Title: Lasp1 – LIM and SH3 domain protein 1 in Rattus norvegicus

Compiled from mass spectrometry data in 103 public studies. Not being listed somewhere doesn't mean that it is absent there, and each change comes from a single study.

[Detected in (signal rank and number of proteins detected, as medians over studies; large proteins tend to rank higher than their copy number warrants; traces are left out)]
cerebellum molecular layer  no. 220 of 5100 (1 study)
glomerulus  no. 240 of 6200 (1 study)
spleen  no. 160 of 2600 (1 study)
cerebral cortex  no. 200 of 3900 (1 study)
bone marrow mesenchymal stromal cells  no. 290 of 7300 (1 study)
lung  no. 260 of 5100 (3 studies, 200 to 320)
cerebellar white matter  no. 270 of 4900 (1 study)
visual cortex  no. 180 of 1900 (1 study)
cardiac fibroblasts  no. 230 of 2800 (1 study)
medial prefrontal cortex  no. 300 of 4500 (1 study)
kidney tubules  no. 340 of 5900 (1 study)
submandibular gland  no. 330 of 4700 (1 study)
frontal cortex  no. 380 of 5800 (2 studies, 310 to 450)
neocortex  no. 300 of 3300 (1 study)
NR8383 cells  no. 360 of 3700 (2 studies, 340 to 380)
INS-1 cells  no. 430 of 5000 (1 study)
hippocampus  no. 460 of 4200 (10 studies, middle half 420 to 510)
medial amygdala  no. 500 of 4500 (1 study)
NR8383 macrophages  no. 280 of 1300 (1 study)
thymus  no. 500 of 3800 (1 study)
liver microtissues  no. 240 of 880 (1 study)
blood  no. 310 of 1400 (1 study)
brain  no. 490 of 3200 (9 studies, middle half 390 to 520)
INS-1 832/13 cells  no. 490 of 3200 (1 study)
kidney  no. 560 of 4000 (6 studies, 300 to 1600)
cortical neurons  no. 510 of 3300 (2 studies, 490 to 540)
trigeminal ganglion  no. 630 of 4800 (1 study)
nucleus accumbens  no. 730 of 5900 (2 studies, 660 to 800)
bronchoalveolar lavage fluid  no. 220 of 470 (1 study)
C6 cells  no. 380 of 1300 (1 study)
atrial cardiomyocytes  no. 690 of 4400 (1 study)
cardiomyocytes  no. 620 of 3500 (4 studies, 520 to 940)
cardiomyocyte-neuron co-culture  no. 540 of 2500 (1 study)
colon  no. 470 of 1800 (1 study)
INS-1E cells  no. 890 of 6300 (2 studies, 440 to 1300)
lateral septum  no. 700 of 3800 (1 study)
neurointermediate lobe of pituitary  no. 1000 of 7400 (2 studies, 810 to 1200)
spinal cord  no. 1000 of 5500 (4 studies, 530 to 2200)
Sertoli cells  no. 930 of 4400 (1 study)
liver  no. 810 of 3300 (13 studies, middle half 590 to 950)
urine  no. 620 of 1900 (1 study)
RCS cells  no. 850 of 3400 (1 study)
PC12 cells  no. 920 of 3600 (3 studies, 530 to 1500)
heart primordium  no. 1300 of 7200 (1 study)
retina  no. 410 of 690 (1 study)
astrocytes  no. 1100 of 3700 (1 study)
R28 cells  no. 1200 of 4200 (1 study)
right atrium  no. 1400 of 5700 (1 study)
left atrium  no. 1500 of 5600 (1 study)
heart ventricle  no. 920 of 2100 (1 study)
heart  no. 1300 of 4200 (9 studies, middle half 1100 to 1400)
right ventricle  no. 1500 of 5300 (1 study)
skeletal muscle  no. 1000 of 2600 (2 studies)
primitive heart tube  no. 1700 of 7100 (1 study)
cochlea  no. 980 of 2000 (1 study)
spermatocytes  no. 1400 of 4300 (1 study)
heart left ventricle  no. 1300 of 3300 (4 studies, 780 to 2600)
spinal dorsal horn  no. 930 of 1700 (1 study)
left ventricle  no. 1700 of 5400 (1 study)
primary hepatocytes  no. 1100 of 2200 (1 study)
testis  no. 1300 of 3000 (4 studies, 990 to 1800)
spermatids  no. 1800 of 4200 (1 study)
cultured neuronal cells  no. 2400 of 6300 (1 study)
ovary  no. 1500 of 2400 (1 study)
oligodendrocyte precursor cells  no. 1900 of 3400 (1 study)

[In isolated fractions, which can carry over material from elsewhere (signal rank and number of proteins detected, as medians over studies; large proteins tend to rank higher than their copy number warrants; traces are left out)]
frontal cortex, synaptosomes  no. 340 of 6700 (1 study)
NR8383 cells, culture medium  no. 99 of 450 (1 study)
NR8383 macrophages, culture medium  no. 160 of 540 (1 study)
cardiomyocytes, membranes and myofilaments  no. 280 of 1500 (1 study)
hippocampus, synaptoneurosomes  no. 460 of 3800 (1 study)
INS-1E cells, cytoplasm  no. 640 of 6800 (1 study)
hippocampus, synaptosomes  no. 620 of 2100 (1 study)
liver, microsomes  no. 1300 of 5400 (1 study)
L6 myoblasts, membranes  no. 1500 of 6200 (1 study)

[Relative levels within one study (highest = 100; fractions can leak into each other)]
spleen 100, lung 72, brain 66, kidney 52, down to testis 9
lung 100, kidney 71, skeletal muscle 25, testis 18
fractions of INS-1E cells: cytoplasm 100, whole 33, nucleus 2, membranes 1

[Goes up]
Tbx18 transduction vs GFP transduction, in neonatal rat ventricular myocytes in culture: 2x (n=5)

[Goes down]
3D spheroid culture vs 2D monolayer culture, in primary cells from DMBA-induced mammary tumours of female Wistar rats, expanded in culture: 1.7x (n=5)

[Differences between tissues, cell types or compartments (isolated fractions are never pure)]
cardiac fibroblasts vs cardiomyocytes, in Rattus norvegicus: 5.6x higher (n=3)
defect callus with scaffold vs contralateral bone, diabetic rats, 21 days, in femoral bone tissue of rats: 1.3x higher (n=4)
cytoplasm vs total lysate, in Rattus norvegicus INS-1E cells: 2.4x higher (n=3)
membrane fraction vs total lysate, in Rattus norvegicus INS-1E cells: 69x lower (n=3)
nucleus vs total lysate, in Rattus norvegicus INS-1E cells: 16x lower (n=3)
skeletal muscle vs liver, both fresh frozen, in Rattus norvegicus: 2.2x lower (n=4)
leg muscle vs kidney, in Rattus norvegicus: 2.6x lower (n=4)
testis vs liver, both fresh frozen, in Rattus norvegicus: 2.4x lower (n=4)
testis vs kidney, in Rattus norvegicus: 3.8x lower (n=4)